## Sus scrofa TOE1 – Target of EGR1, exonuclease

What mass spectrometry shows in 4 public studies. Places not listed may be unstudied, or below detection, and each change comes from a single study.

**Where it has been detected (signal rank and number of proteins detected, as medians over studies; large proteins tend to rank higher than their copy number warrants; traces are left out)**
* pancreas  no. 1700 of 6000 (1 study)
* granulosa cells  no. 2900 of 4300 (1 study)
* pancreatic ductal organoids  no. 4200 of 8300 (1 study)
* lung  no. 3800 of 6100 (1 study)